Oryctolagus cuniculus GSS (Glutathione synthetase)

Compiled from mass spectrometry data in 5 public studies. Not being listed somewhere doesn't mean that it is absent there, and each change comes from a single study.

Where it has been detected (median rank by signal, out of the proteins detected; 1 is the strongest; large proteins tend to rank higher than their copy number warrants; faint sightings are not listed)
* liver (Oryctolagus cuniculus with Rabbit haemorrhagic disease virus): rank 290 of 1200 (1 study)
* heart left ventricle: rank 750 of 4300 (1 study)
* liver: rank 360 of 800 (3 studies, 270 to 410)
* seminal plasma: rank 280 of 460 (1 study)